== Human MUTZ-3-derived dendritic-like cells: Flex glyphosate formulation versus water for 24 h ==

MUTZ-3-derived dendritic-like cells are a human cell model used to assess whether chemicals act as skin sensitizers. Here they were exposed for 24 hours to Flex, a commercial herbicide formulation containing glyphosate together with surfactants, and compared with cells given water.

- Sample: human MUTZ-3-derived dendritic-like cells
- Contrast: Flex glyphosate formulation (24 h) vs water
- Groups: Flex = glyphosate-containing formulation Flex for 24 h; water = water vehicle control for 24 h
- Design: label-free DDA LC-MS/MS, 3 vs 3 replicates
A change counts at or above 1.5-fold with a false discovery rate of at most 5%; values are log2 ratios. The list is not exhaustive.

Of 4121 proteins tested, 5 were higher and 3 lower in “Flex” than in “water”.

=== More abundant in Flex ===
- FDFT1  +2.6, q=0.003
- FAR1  +1.7, q=0.03
- DHCR7  +1.6, q=0.03
- CYP51A1  +1.5, q=0.03
- APOE  +1.2, q=0.04

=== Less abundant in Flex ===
- TYMS  -2.3, q=0.01
- EEF1A1/EEF1A2  -1.9, q=0.03
- KPNA2  -1.1, q=0.03

Squalene synthase, lanosterol 14-alpha demethylase and 7-dehydrocholesterol reductase, all cholesterol synthesis enzymes, rise along with apolipoprotein E. A similar shift appears with the surfactant POEA and the other formulation but not with glyphosate alone, so it probably reflects the surfactant content of the product.